== 4-hydroxy-4-methyl-2-oxoglutarate aldolase (OsJ_08480), Oryza sativa ==

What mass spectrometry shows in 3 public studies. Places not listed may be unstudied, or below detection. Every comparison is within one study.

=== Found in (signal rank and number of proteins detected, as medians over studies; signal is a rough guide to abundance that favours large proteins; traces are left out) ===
  seed | no. 790 of 6000 (1 study)
  leaf | no. 1800 of 7800 (3 studies, 690 to 3700)

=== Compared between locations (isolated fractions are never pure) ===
  seed vs leaf — Oryza sativa — 3.3-fold higher (n=3)